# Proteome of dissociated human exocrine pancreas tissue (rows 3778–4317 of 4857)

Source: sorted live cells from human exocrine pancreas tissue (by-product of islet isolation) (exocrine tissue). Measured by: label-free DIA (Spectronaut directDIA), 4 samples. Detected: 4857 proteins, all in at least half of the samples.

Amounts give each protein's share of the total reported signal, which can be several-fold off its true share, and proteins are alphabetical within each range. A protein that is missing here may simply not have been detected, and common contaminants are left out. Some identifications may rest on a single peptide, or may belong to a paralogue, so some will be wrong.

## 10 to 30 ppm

| symbol | description |
| --- | --- |
| AAAS | Aladin |
| AAMP | Angio-associated migratory cell protein |
| AATF | Protein AATF |
| ABCB7 | Iron-sulfur clusters transporter ABCB7, mitochondrial |
| ABCD1 | ATP-binding cassette sub-family D member 1 |
| ABLIM1 | Actin-binding LIM protein 1 |
| ACAD10 | Acyl-CoA dehydrogenase family member 10 |
| ACAT2 | Acetyl-CoA acetyltransferase, cytosolic |
| ACBD5 | Acyl-CoA-binding domain-containing protein 5 |
| ACOT13 | Acyl-coenzyme A thioesterase 13 |
| ACOX3 | Peroxisomal acyl-coenzyme A oxidase 3 |
| ACSM3 | Acyl-coenzyme A synthetase ACSM3, mitochondrial |
| ADCK1 | AarF domain-containing protein kinase 1 |
| AFG2A | ATPase family gene 2 protein homolog A |
| AGAP3 | Arf-GAP with GTPase, ANK repeat and PH domain-containing protein 3 |
| AGFG2 | Arf-GAP domain and FG repeat-containing protein 2 |
| AHCTF1 | Protein ELYS |
| AIFM2 | Ferroptosis suppressor protein 1 |
| AK6 | Adenylate kinase isoenzyme 6 |
| AKAP1 | A-kinase anchor protein 1, mitochondrial |
| AKAP12 | A-kinase anchor protein 12 |
| AKAP8L | A-kinase anchor protein 8-like |
| AKT1 | RAC-alpha serine/threonine-protein kinase |
| ALDH1A2 | Retinal dehydrogenase 2 |
| ALG6 | Dolichyl pyrophosphate Man9GlcNAc2 alpha-1,3-glucosyltransferase |
| ALKBH5 | RNA demethylase ALKBH5 |
| ANKRD17 | Ankyrin repeat domain-containing protein 17 |
| ANKRD22 | Ankyrin repeat domain-containing protein 22 |
| ANKZF1 | tRNA endonuclease ANKZF1 |
| ANXA9 | Annexin A9 |
| AP2S1 | AP-2 complex subunit sigma |
| AP3M2 | AP-3 complex subunit mu-2 |
| APOBR | Apolipoprotein B receptor |
| APOD | Apolipoprotein D |
| ARFGEF3 | Brefeldin A-inhibited guanine nucleotide-exchange protein 3 |
| ARHGEF16 | Rho guanine nucleotide exchange factor 16 |
| ARID1B | AT-rich interactive domain-containing protein 1B |
| ARIH2 | E3 ubiquitin-protein ligase ARIH2 |
| ARL2BP | ADP-ribosylation factor-like protein 2-binding protein |
| ARMH3 | Armadillo-like helical domain-containing protein 3 |
| ASF1A | Histone chaperone ASF1A |
| ATE1 | Arginyl-tRNA--protein transferase 1 |
| ATG4C | Cysteine protease ATG4C |
| ATG5 | Autophagy protein 5 |
| ATM | Serine-protein kinase ATM |
| ATP2C1 | Calcium-transporting ATPase type 2C member 1 |
| ATP6V0A2 | V-type proton ATPase 116 kDa subunit a 2 |
| ATP6V1D | V-type proton ATPase subunit D |
| ATRX | Transcriptional regulator ATRX |
| AVEN | Cell death regulator Aven |
| BABAM1 | BRISC and BRCA1-A complex member 1 |
| BAD | Bcl2-associated agonist of cell death |
| BAIAP2 | BAR/IMD domain-containing adapter protein 2 |
| BASP1 | Brain acid soluble protein 1 |
| BBS9 | Protein PTHB1 |
| BCAR1 | Breast cancer anti-estrogen resistance protein 1 |
| BCO1 | Beta,beta-carotene 15,15'-dioxygenase |
| BIRC6 | Dual E2 ubiquitin-conjugating enzyme/E3 ubiquitin-protein ligase BIRC6 |
| BLOC1S6 | Biogenesis of lysosome-related organelles complex 1 subunit 6 |
| BMS1 | Ribosome biogenesis protein BMS1 homolog |
| BOLA1 | BolA-like protein 1 |
| BRAT1 | Integrator complex assembly factor BRAT1 |
| BRD2 | Bromodomain-containing protein 2 |
| C11orf52 | Uncharacterized protein C11orf52 |
| C19orf25 | UPF0449 protein C19orf25 |
| C2CD5 | C2 domain-containing protein 5 |
| C6orf120 | UPF0669 protein C6orf120 |
| C6orf47 | Uncharacterized protein C6orf47 |
| C8orf33 | UPF0488 protein C8orf33 |
| CADPS2 | Calcium-dependent secretion activator 2 |
| CAMSAP3 | Calmodulin-regulated spectrin-associated protein 3 |
| CAP2 | Adenylyl cyclase-associated protein 2 |
| CAPN6 | Calpain-6 |
| CARM1 | Histone-arginine methyltransferase CARM1 |
| CARMIL1 | F-actin-uncapping protein LRRC16A |
| CASP1 | Caspase-1 |
| CASP8 | Caspase-8 |
| CCNT1 | Cyclin-T1 |
| CD36 | Platelet glycoprotein 4 |
| CDK11B | Cyclin-dependent kinase 11B |
| CDKN2AIP | CDKN2A-interacting protein |
| CEP43 | Centrosomal protein 43 |
| CES1 | Liver carboxylesterase 1 |
| CFDP1 | Craniofacial development protein 1 |
| CHAMP1 | Chromosome alignment-maintaining phosphoprotein 1 |
| CHORDC1 | Cysteine and histidine-rich domain-containing protein 1 |
| CHP1 | Calcineurin B homologous protein 1 |
| CIAO3 | Cytosolic iron-sulfur assembly component 3 |
| CLASP1 | CLIP-associating protein 1 |
| CLN6 | Ceroid-lipofuscinosis neuronal protein 6 |
| CLNS1A | Methylosome subunit pICln |
| CMC2 | COX assembly mitochondrial protein 2 homolog |
| CNNM3 | Metal transporter CNNM3 |
| CNPY4 | Protein canopy homolog 4 |
| COIL | Coilin |
| COL6A1 | Collagen alpha-1(VI) chain |
| COX14 | Cytochrome c oxidase assembly protein COX14 |
| CRB3 | Protein crumbs homolog 3 |
| CRLF3 | Cytokine receptor-like factor 3 |
| CROCC | Rootletin |
| CSTF2T | Cleavage stimulation factor subunit 2 tau variant |
| CTR9 | RNA polymerase-associated protein CTR9 homolog |
| CTSC | Dipeptidyl peptidase 1 |
| CTSG | Cathepsin G |
| CTSL | Procathepsin L |
| CYP27A1 | Sterol 26-hydroxylase, mitochondrial |
| CYP2S1 | Cytochrome P450 2S1 |
| DAGLB | Diacylglycerol lipase-beta |
| DBN1 | Drebrin |
| DBR1 | Lariat debranching enzyme |
| DCAF1 | DDB1- and CUL4-associated factor 1 |
| DCAF13 | DDB1- and CUL4-associated factor 13 |
| DCAKD | Dephospho-CoA kinase domain-containing protein |
| DCDC2 | Doublecortin domain-containing protein 2 |
| DDB2 | DNA damage-binding protein 2 |
| DDX24 | ATP-dependent RNA helicase DDX24 |
| DDX39A | ATP-dependent RNA helicase DDX39A |
| DDX47 | Probable ATP-dependent RNA helicase DDX47 |
| DDX54 | ATP-dependent RNA helicase DDX54 |
| DECR2 | Peroxisomal 2,4-dienoyl-CoA reductase [(3E)-enoyl-CoA-producing] |
| DENND4C | DENN domain-containing protein 4C |
| DGAT1 | Diacylglycerol O-acyltransferase 1 |
| DGKA | Diacylglycerol kinase alpha |
| DHRS2 | Dehydrogenase/reductase SDR family member 2, mitochondrial |
| DHRSX | Polyprenol dehydrogenase |
| DHX30 | ATP-dependent RNA helicase DHX30 |
| DHX57 | Putative ATP-dependent RNA helicase DHX57 |
| DIDO1 | Death-inducer obliterator 1 |
| DIP2B | Disco-interacting protein 2 homolog B |
| DNAJB12 | DnaJ homolog subfamily B member 12 |
| DNAJC19 | Mitochondrial import inner membrane translocase subunit TIM14 |
| DOCK1 | Dedicator of cytokinesis protein 1 |
| DOCK6 | Dedicator of cytokinesis protein 6 |
| DOHH | Deoxyhypusine hydroxylase |
| DOP1B | Protein DOP1B |
| DPCD | Protein DPCD |
| DPH5 | Diphthine methyl ester synthase |
| DPP4 | Dipeptidyl peptidase 4 |
| DUS3L | tRNA-dihydrouridine(47) synthase [NAD(P)(+)]-like |
| DYNLT1 | Dynein light chain Tctex-type 1 |
| DYNLT3 | Dynein light chain Tctex-type 3 |
| EDC3 | Enhancer of mRNA-decapping protein 3 |
| EFL1 | Elongation factor-like GTPase 1 |
| EGFR | Epidermal growth factor receptor |
| ELMO2 | Engulfment and cell motility protein 2 |
| ELOVL1 | Very long chain fatty acid elongase 1 |
| ELP3 | Elongator complex protein 3 |
| ELP4 | Elongator complex protein 4 |
| ENOSF1 | Mitochondrial enolase superfamily member 1 |
| EPB41L3 | Band 4.1-like protein 3 |
| EPS8 | Epidermal growth factor receptor kinase substrate 8 |
| ERAP2 | Endoplasmic reticulum aminopeptidase 2 |
| ERBIN | Erbin |
| ERCC2 | General transcription and DNA repair factor IIH helicase subunit XPD |
| ERCC3 | General transcription and DNA repair factor IIH helicase/translocase subunit XPB |
| ERI1 | 3'-5' exoribonuclease 1 |
| ETV6 | Transcription factor ETV6 |
| EXOC6B | Exocyst complex component 6B |
| EXOSC9 | Exosome complex component RRP45 |
| FAM234A | Protein FAM234A |
| FAM83G | Protein FAM83G |
| FAM8A1 | Protein FAM8A1 |
| FASTKD5 | FAST kinase domain-containing protein 5, mitochondrial |
| FCHO2 | F-BAR domain only protein 2 |
| FERMT3 | Fermitin family homolog 3 |
| FIBP | Acidic fibroblast growth factor intracellular-binding protein |
| FKBP15 | FK506-binding protein 15 |
| FNBP1L | Formin-binding protein 1-like |
| FNBP4 | Formin-binding protein 4 |
| FRMD8 | FERM domain-containing protein 8 |
| FRYL | Protein furry homolog-like |
| FUT1 | Galactoside alpha-(1,2)-fucosyltransferase 1 |
| FXR2 | RNA-binding protein FXR2 |
| FXYD3 | FXYD domain-containing ion transport regulator 3 |
| GALNS | N-acetylgalactosamine-6-sulfatase |
| GAN | Gigaxonin |
| GATAD2A | Transcriptional repressor p66-alpha |
| GBP1 | Guanylate-binding protein 1 |
| GCC2 | GRIP and coiled-coil domain-containing protein 2 |
| GCG | Pro-glucagon |
| GCLM | Glutamate--cysteine ligase regulatory subunit |
| GEMIN4 | Gem-associated protein 4 |
| GGA3 | ADP-ribosylation factor-binding protein GGA3 |
| GIMAP1 | GTPase IMAP family member 1 |
| GIT1 | ARF GTPase-activating protein GIT1 |
| GLB1L2 | Beta-galactosidase-1-like protein 2 |
| GNL2 | Nucleolar GTP-binding protein 2 |
| GNPDA1 | Glucosamine-6-phosphate deaminase 1 |
| GPKOW | G-patch domain and KOW motifs-containing protein |
| GPN1 | GPN-loop GTPase 1 |
| GPX2 | Glutathione peroxidase 2 |
| GSK3B | Glycogen synthase kinase-3 beta |
| GSKIP | GSK3B-interacting protein |
| GTF2F1 | General transcription factor IIF subunit 1 |
| GTF3C2 | General transcription factor 3C polypeptide 2 |
| GTPBP1 | GTP-binding protein 1 |
| GTPBP10 | GTP-binding protein 10 |
| GTPBP6 | Putative GTP-binding protein 6 |
| GULP1 | PTB domain-containing engulfment adapter protein 1 |
| H2AC21 | Histone H2A type 2-B |
| HARS2 | Histidine--tRNA ligase, mitochondrial |
| HAT1 | Histone acetyltransferase type B catalytic subunit |
| HDAC1 | Histone deacetylase 1 |
| HEATR5B | HEAT repeat-containing protein 5B |
| HMGN3 | High mobility group nucleosome-binding domain-containing protein 3 |
| HOMER2 | Homer protein homolog 2 |
| HOOK2 | Protein Hook homolog 2 |
| HSPA4L | Heat shock 70 kDa protein 4L |
| IFI35 | Interferon-induced 35 kDa protein |
| IFRD2 | Interferon-related developmental regulator 2 |
| IGF2R | Cation-independent mannose-6-phosphate receptor |
| IKBKG | NF-kappa-B essential modulator |
| ILKAP | Integrin-linked kinase-associated serine/threonine phosphatase 2C |
| IMPACT | Protein IMPACT |
| INTS4 | Integrator complex subunit 4 |
| IRAG2 | Inositol 1,4,5-triphosphate receptor associated 2 |
| IRF3 | Interferon regulatory factor 3 |
| ITGA1 | Integrin alpha-1 |
| ITGAM | Integrin alpha-M |
| ITM2B | Integral membrane protein 2B |
| ITPR1 | Inositol 1,4,5-trisphosphate-gated calcium channel ITPR1 |
| ITPR3 | Inositol 1,4,5-trisphosphate-gated calcium channel ITPR3 |
| KDELR2 | ER lumen protein-retaining receptor 2 |
| KDM1A | Lysine-specific histone demethylase 1A |
| KIF13B | Kinesin-like protein KIF13B |
| KLC2 | Kinesin light chain 2 |
| KPNA2 | Importin subunit alpha-1 |
| KRTCAP3 | Keratinocyte-associated protein 3 |
| LARP4 | La-related protein 4 |
| LARP4B | La-related protein 4B |
| LDAH | Lipid droplet-associated hydrolase |
| LGMN | Legumain |
| LIMD1 | LIM domain-containing protein 1 |
| LONP2 | Lon protease homolog 2, peroxisomal |
| LPGAT1 | Acyl-CoA:lysophosphatidylglycerol acyltransferase 1 |
| LRRC1 | Leucine-rich repeat-containing protein 1 |
| LRRC20 | Leucine-rich repeat-containing protein 20 |
| LRRC41 | Leucine-rich repeat-containing protein 41 |
| LTN1 | E3 ubiquitin-protein ligase listerin |
| LUC7L | Putative RNA-binding protein Luc7-like 1 |
| MAF1 | Repressor of RNA polymerase III transcription MAF1 homolog |
| MAGED2 | Melanoma-associated antigen D2 |
| MAGI1 | Membrane-associated guanylate kinase, WW and PDZ domain-containing protein 1 |
| MARCHF5 | E3 ubiquitin-protein ligase MARCHF5 |
| MBD1 | Methyl-CpG-binding domain protein 1 |
| MCM6 | DNA replication licensing factor MCM6 |
| MEAK7 | MTOR-associated protein MEAK7 |
| METTL1 | tRNA (guanine-N(7)-)-methyltransferase |
| METTL13 | eEF1A lysine and N-terminal methyltransferase |
| METTL16 | RNA N(6)-adenosine-methyltransferase METTL16 |
| MFAP1 | Microfibrillar-associated protein 1 |
| MFF | Mitochondrial fission factor |
| MFSD6 | Major facilitator superfamily domain-containing protein 6 |
| MGAT5 | Alpha-1,6-mannosylglycoprotein 6-beta-N-acetylglucosaminyltransferase A |
| MICALL1 | MICAL-like protein 1 |
| MINK1 | Misshapen-like kinase 1 |
| MKI67 | Proliferation marker protein Ki-67 |
| MKNK1 | MAP kinase-interacting serine/threonine-protein kinase 1 |
| MON2 | Protein MON2 homolog |
| MOSPD2 | Motile sperm domain-containing protein 2 |
| MRGBP | MRG/MORF4L-binding protein |
| MRM1 | rRNA methyltransferase 1, mitochondrial |
| MRM3 | rRNA methyltransferase 3, mitochondrial |
| MRPL18 | Large ribosomal subunit protein uL18m |
| MRPL27 | Large ribosomal subunit protein bL27m |
| MRPL48 | Large ribosomal subunit protein mL48 |
| MRPL57 | Large ribosomal subunit protein mL63 |
| MTFP1 | Mitochondrial fission process protein 1 |
| MTFR1L | Mitochondrial fission regulator 1-like |
| MTM1 | Myotubularin |
| MYLK | Myosin light chain kinase, smooth muscle |
| NAA35 | N-alpha-acetyltransferase 35, NatC auxiliary subunit |
| NAGLU | Alpha-N-acetylglucosaminidase |
| NBEAL2 | Neurobeachin-like protein 2 |
| NCF2 | Neutrophil cytosol factor 2 |
| NFKB2 | Nuclear factor NF-kappa-B p100 subunit |
| NFXL1 | NF-X1-type zinc finger protein NFXL1 |
| NHLRC3 | NHL repeat-containing protein 3 |
| NLE1 | Notchless protein homolog 1 |
| NMNAT3 | Nicotinamide/nicotinic acid mononucleotide adenylyltransferase 3 |
| NOC4L | Nucleolar complex protein 4 homolog |
| NOL11 | Nucleolar protein 11 |
| NOL6 | Nucleolar protein 6 |
| NOP53 | Ribosome biogenesis protein NOP53 |
| NT5C2 | Cytosolic purine 5'-nucleotidase |
| NUDCD3 | NudC domain-containing protein 3 |
| NUDT16 | U8 snoRNA-decapping enzyme |
| NUDT16L1 | Tudor-interacting repair regulator protein |
| NUDT4 | Diphosphoinositol polyphosphate phosphohydrolase 2 |
| NUFIP2 | FMR1-interacting protein NUFIP2 |
| NUP188 | Nucleoporin NUP188 |
| NXF1 | Nuclear RNA export factor 1 |
| OGFOD3 | 2-oxoglutarate and iron-dependent oxygenase domain-containing protein 3 |
| OPTN | Optineurin |
| ORC4 | Origin recognition complex subunit 4 |
| OSBPL2 | Oxysterol-binding protein-related protein 2 |
| OSTF1 | Osteoclast-stimulating factor 1 |
| OXR1 | Oxidation resistance protein 1 |
| PAIP2 | Polyadenylate-binding protein-interacting protein 2 |
| PALS2 | Protein PALS2 |
| PANK4 | 4'-phosphopantetheine phosphatase |
| PCIF1 | mRNA (2'-O-methyladenosine-N(6)-)-methyltransferase |
| PDLIM3 | PDZ and LIM domain protein 3 |
| PDLIM4 | PDZ and LIM domain protein 4 |
| PDLIM7 | PDZ and LIM domain protein 7 |
| PELP1 | Proline-, glutamic acid- and leucine-rich protein 1 |
| PEX3 | Peroxisomal biogenesis factor 3 |
| PEX5 | Peroxisomal targeting signal 1 receptor |
| PFKFB4 | 6-phosphofructo-2-kinase/fructose-2,6-bisphosphatase 4 |
| PFN3 | Profilin-3 |
| PHC2 | Polyhomeotic-like protein 2 |
| PHKG2 | Phosphorylase b kinase gamma catalytic chain, liver/testis isoform |
| PI4K2B | Phosphatidylinositol 4-kinase type 2-beta |
| PI4KA | Phosphatidylinositol 4-kinase alpha |
| PIGS | GPI-anchor transamidase component PIGS |
| PIGT | GPI-anchor transamidase component PIGT |
| PIK3C2A | Phosphatidylinositol 4-phosphate 3-kinase C2 domain-containing subunit alpha |
| PIK3R1 | Phosphatidylinositol 3-kinase regulatory subunit alpha |
| PIP4P1 | Type 1 phosphatidylinositol 4,5-bisphosphate 4-phosphatase |
| PLCB3 | 1-phosphatidylinositol 4,5-bisphosphate phosphodiesterase beta-3 |
| PLEKHA1 | Pleckstrin homology domain-containing family A member 1 |
| PLEKHG3 | Pleckstrin homology domain-containing family G member 3 |
| PLEKHO2 | Pleckstrin homology domain-containing family O member 2 |
| PLPP6 | Polyisoprenoid diphosphate/phosphate phosphohydrolase PLPP6 |
| PLRG1 | Pleiotropic regulator 1 |
| PNO1 | RNA-binding protein PNO1 |
| POFUT1 | GDP-fucose protein O-fucosyltransferase 1 |
| POFUT2 | GDP-fucose protein O-fucosyltransferase 2 |
| POGLUT3 | Protein O-glucosyltransferase 3 |
| POLD1 | DNA polymerase delta catalytic subunit |
| POLR2D | DNA-directed RNA polymerase II subunit RPB4 |
| POLR2I | DNA-directed RNA polymerase II subunit RPB9 |
| PPAN | Suppressor of SWI4 1 homolog |
| PPFIA1 | Liprin-alpha-1 |
| PPIAL4A | Peptidyl-prolyl cis-trans isomerase A-like 4A |
| PPM1L | Protein phosphatase 1L |
| PPP1R10 | Serine/threonine-protein phosphatase 1 regulatory subunit 10 |
| PPP1R12C | Protein phosphatase 1 regulatory subunit 12C |
| PPP1R14B | Protein phosphatase 1 regulatory subunit 14B |
| PPP1R18 | Phostensin |
| PPP1R2 | Protein phosphatase inhibitor 2 |
| PPP1R9B | Neurabin-2 |
| PPP2R1B | Serine/threonine-protein phosphatase 2A 65 kDa regulatory subunit A beta isoform |
| PPP4R1 | Serine/threonine-protein phosphatase 4 regulatory subunit 1 |
| PPP6R1 | Serine/threonine-protein phosphatase 6 regulatory subunit 1 |
| PPY | Pancreatic polypeptide prohormone |
| PRKAG1 | 5'-AMP-activated protein kinase subunit gamma-1 |
| PRKAR2B | cAMP-dependent protein kinase type II-beta regulatory subunit |
| PRKCI | Protein kinase C iota type |
| PRRC2A | Protein PRRC2A |
| PSEN1 | Presenilin-1 |
| PSMB3 | Proteasome subunit beta type-3 |
| PSMG1 | Proteasome assembly chaperone 1 |
| PSPH | Phosphoserine phosphatase |
| PTPN1 | Tyrosine-protein phosphatase non-receptor type 1 |
| PTPN12 | Tyrosine-protein phosphatase non-receptor type 12 |
| PTPRA | Receptor-type tyrosine-protein phosphatase alpha |
| PTRH1 | Peptidyl-tRNA hydrolase |
| PTTG1IP | Pituitary tumor-transforming gene 1 protein-interacting protein |
| PUS1 | Pseudouridylate synthase 1 homolog |
| QKI | KH domain-containing RNA-binding protein QKI |
| QPRT | Nicotinate-nucleotide pyrophosphorylase [carboxylating] |
| QTRT2 | Queuine tRNA-ribosyltransferase accessory subunit 2 |
| RAB25 | Ras-related protein Rab-25 |
| RABEP2 | Rab GTPase-binding effector protein 2 |
| RAC2 | Ras-related C3 botulinum toxin substrate 2 |
| RASIP1 | Ras-interacting protein 1 |
| RBM12B | RNA-binding protein 12B |
| RBM27 | RNA-binding protein 27 |
| RBM33 | RNA-binding protein 33 |
| RBM6 | RNA-binding protein 6 |
| RCC1L | RCC1-like G exchanging factor-like protein |
| RCN3 | Reticulocalbin-3 |
| REG3G | Regenerating islet-derived protein 3-gamma |
| REPS1 | RalBP1-associated Eps domain-containing protein 1 |
| REPS2 | RalBP1-associated Eps domain-containing protein 2 |
| RETSAT | All-trans-retinol 13,14-reductase |
| RHOC | Rho-related GTP-binding protein RhoC |
| RHOF | Rho-related GTP-binding protein RhoF |
| RHOT2 | Mitochondrial Rho GTPase 2 |
| RIMOC1 | RAB7A-interacting MON1-CCZ1 complex subunit 1 |
| RNASEL | 2-5A-dependent ribonuclease |
| RNF126 | E3 ubiquitin-protein ligase RNF126 |
| RNF20 | E3 ubiquitin-protein ligase BRE1A |
| RNF214 | RING finger protein 214 |
| RNF31 | E3 ubiquitin-protein ligase RNF31 |
| ROCK1 | Rho-associated protein kinase 1 |
| RPL3L | Ribosomal protein uL3-like |
| RPRD1A | Regulation of nuclear pre-mRNA domain-containing protein 1A |
| RPS19BP1 | Active regulator of SIRT1 |
| RPS6KA1 | Ribosomal protein S6 kinase alpha-1 |
| RRM1 | Ribonucleoside-diphosphate reductase large subunit |
| RSRC2 | Arginine/serine-rich coiled-coil protein 2 |
| RTF1 | RNA polymerase-associated protein RTF1 homolog |
| S100A1 | Protein S100-A1 |
| S100A14 | Protein S100-A14 |
| SAAL1 | Protein SAAL1 |
| SAT2 | Thialysine N-epsilon-acetyltransferase |
| SCAF11 | Protein SCAF11 |
| SCAMP4 | Secretory carrier-associated membrane protein 4 |
| SCPEP1 | Retinoid-inducible serine carboxypeptidase |
| SCYL3 | Protein-associating with the carboxyl-terminal domain of ezrin |
| SDC2 | Syndecan-2 |
| SDF2 | Stromal cell-derived factor 2 |
| SEPHS2 | Selenide, water dikinase 2 |
| SERINC1 | Serine incorporator 1 |
| SETD3 | Actin-histidine N-methyltransferase |
| SFXN4 | Sideroflexin-4 |
| SGK3 | Serine/threonine-protein kinase Sgk3 |
| SH2D4A | SH2 domain-containing protein 4A |
| SH3BGRL3 | SH3 domain-binding glutamic acid-rich-like protein 3 |
| SH3PXD2B | SH3 and PX domain-containing protein 2B |
| SHROOM2 | Protein Shroom2 |
| SIGMAR1 | Sigma non-opioid intracellular receptor 1 |
| SIPA1L1 | Signal-induced proliferation-associated 1-like protein 1 |
| SLC12A8 | Solute carrier family 12 member 8 |
| SLC16A1 | Monocarboxylate transporter 1 |
| SLC17A5 | Sialin |
| SLC35A3 | UDP-N-acetylglucosamine transporter |
| SLC39A1 | Zinc transporter ZIP1 |
| SLC44A1 | Choline transporter-like protein 1 |
| SLC50A1 | Sugar transporter SWEET1 |
| SMAP1 | Stromal membrane-associated protein 1 |
| SMARCC1 | SWI/SNF complex subunit SMARCC1 |
| SMC5 | Structural maintenance of chromosomes protein 5 |
| SMNDC1 | Survival of motor neuron-related-splicing factor 30 |
| SMYD5 | Protein-lysine N-trimethyltransferase SMYD5 |
| SORT1 | Sortilin |
| SP1 | Transcription factor Sp1 |
| SP3 | Transcription factor Sp3 |
| SPART | Spartin |
| SPATS2 | Spermatogenesis-associated serine-rich protein 2 |
| SPINT2 | Kunitz-type protease inhibitor 2 |
| SPNS1 | Protein spinster homolog 1 |
| SPTLC2 | Serine palmitoyltransferase 2 |
| SREK1 | Splicing regulatory glutamine/lysine-rich protein 1 |
| SRPK1 | SRSF protein kinase 1 |
| SSU72 | RNA polymerase II subunit A C-terminal domain phosphatase SSU72 |
| ST3GAL1 | CMP-N-acetylneuraminate-beta-galactosamide-alpha-2,3-sialyltransferase 1 |
| STAG1 | Cohesin subunit SA-1 |
| STK3 | Serine/threonine-protein kinase 3 |
| STRBP | Spermatid perinuclear RNA-binding protein |
| STX16 | Syntaxin-16 |
| SULT1A1 | Sulfotransferase 1A1 |
| SUMO3 | Small ubiquitin-related modifier 3 |
| SYNPO | Synaptopodin |
| SYNRG | Synergin gamma |
| TAB1 | TGF-beta-activated kinase 1 and MAP3K7-binding protein 1 |
| TAF6 | Transcription initiation factor TFIID subunit 6 |
| TANC1 | Protein TANC1 |
| TBC1D5 | TBC1 domain family member 5 |
| TBCC | Tubulin-specific chaperone C |
| TBCE | Tubulin-specific chaperone E |
| TBK1 | Serine/threonine-protein kinase TBK1 |
| TBL3 | Transducin beta-like protein 3 |
| TCF25 | Ribosome quality control complex subunit TCF25 |
| TFIP11 | Tuftelin-interacting protein 11 |
| TFRC | Transferrin receptor protein 1 |
| THAP11 | THAP domain-containing protein 11 |
| THOC1 | THO complex subunit 1 |
| THOP1 | Thimet oligopeptidase |
| THUMPD3 | tRNA (guanine(6)-N(2))-methyltransferase THUMP3 |
| TIA1 | Cytotoxic granule associated RNA binding protein TIA1 |
| TIGAR | Fructose-2,6-bisphosphatase TIGAR |
| TIMM8B | Mitochondrial import inner membrane translocase subunit Tim8 B |
| TIMP2 | Metalloproteinase inhibitor 2 |
| TJAP1 | Tight junction-associated protein 1 |
| TM4SF1 | Transmembrane 4 L6 family member 1 |
| TM7SF2 | Delta(14)-sterol reductase TM7SF2 |
| TMBIM6 | Bax inhibitor 1 |
| TMEM128 | Transmembrane protein 128 |
| TMEM263 | Transmembrane protein 263 |
| TMEM30A | Cell cycle control protein 50A |
| TMEM41B | Transmembrane protein 41B |
| TMLHE | Trimethyllysine dioxygenase, mitochondrial |
| TMT1B | Thiol S-methyltransferase TMT1B |
| TNFAIP2 | Tumor necrosis factor alpha-induced protein 2 |
| TNPO2 | Transportin-2 |
| TOLLIP | Toll-interacting protein |
| TPPP | Tubulin polymerization-promoting protein |
| TRAF2 | TNF receptor-associated factor 2 |
| TRAPPC6B | Trafficking protein particle complex subunit 6B |
| TRIAP1 | TP53-regulated inhibitor of apoptosis 1 |
| TRIM4 | E3 ubiquitin-protein ligase TRIM4 |
| TRIM47 | E3 ubiquitin-protein ligase TRIM47 |
| TRIM65 | E3 ubiquitin-protein ligase TRIM65 |
| TRMT1L | tRNA (guanine(27)-N(2))-dimethyltransferase |
| TRMT6 | tRNA (adenine(58)-N(1))-methyltransferase non-catalytic subunit TRM6 |
| TRNT1 | CCA tRNA nucleotidyltransferase 1, mitochondrial |
| TSC22D4 | TSC22 domain family protein 4 |
| TSEN15 | tRNA-splicing endonuclease subunit Sen15 |
| TSPYL5 | Testis-specific Y-encoded-like protein 5 |
| TTC1 | Tetratricopeptide repeat protein 1 |
| TTC14 | Tetratricopeptide repeat protein 14 |
| TUSC2 | Tumor suppressor candidate 2 |
| UBAP2 | Ubiquitin-associated protein 2 |
| UBE2G1 | Ubiquitin-conjugating enzyme E2 G1 |
| UBE3A | Ubiquitin-protein ligase E3A |
| UBQLN4 | Ubiquilin-4 |
| UBR1 | E3 ubiquitin-protein ligase UBR1 |
| UBR3 | E3 ubiquitin-protein ligase UBR3 |
| UEVLD | Ubiquitin-conjugating enzyme E2 variant 3 |
| UNC13B | Protein unc-13 homolog B |
| UPF2 | Regulator of nonsense transcripts 2 |
| UPP1 | Uridine phosphorylase 1 |
| UQCC1 | Ubiquinol-cytochrome c reductase complex assembly factor 1 |
| USP19 | Ubiquitin carboxyl-terminal hydrolase 19 |
| UTP18 | U3 small nucleolar RNA-associated protein 18 homolog |
| UTP20 | Small subunit processome component 20 homolog |
| UTP6 | U3 small nucleolar RNA-associated protein 6 homolog |
| VAMP7 | Vesicle-associated membrane protein 7 |
| VIRMA | Protein virilizer homolog |
| VMA21 | Vacuolar ATPase assembly integral membrane protein VMA21 |
| VPS26C | Vacuolar protein sorting-associated protein 26C |
| VPS33B | Vacuolar protein sorting-associated protein 33B |
| VPS45 | Vacuolar protein sorting-associated protein 45 |
| VRK1 | Serine/threonine-protein kinase VRK1 |
| WAC | WW domain-containing adapter protein with coiled-coil |
| WASHC2A | WASH complex subunit 2A |
| WDFY1 | WD repeat and FYVE domain-containing protein 1 |
| WDR12 | Ribosome biogenesis protein WDR12 |
| WDR26 | WD repeat-containing protein 26 |
| WDR3 | WD repeat-containing protein 3 |
| WDR44 | WD repeat-containing protein 44 |
| WDR55 | WD repeat-containing protein 55 |
| WDR81 | WD repeat-containing protein 81 |
| WLS | Protein wntless homolog |
| WNK1 | Serine/threonine-protein kinase WNK1 |
| WNK2 | Serine/threonine-protein kinase WNK2 |
| WWP2 | NEDD4-like E3 ubiquitin-protein ligase WWP2 |
| XRN1 | 5'-3' exoribonuclease 1 |
| YAP1 | Transcriptional coactivator YAP1 |
| YJU2 | Splicing factor YJU2 |
| YME1L1 | ATP-dependent zinc metalloprotease YME1L1 |
| YTHDC2 | 3'-5' RNA helicase YTHDC2 |
| ZBTB46 | Zinc finger and BTB domain-containing protein 46 |
| ZC3H11A | Zinc finger CCCH domain-containing protein 11A |
| ZC3HC1 | Zinc finger C3HC-type protein 1 |
| ZMAT2 | Zinc finger matrin-type protein 2 |
| ZMYM3 | Zinc finger MYM-type protein 3 |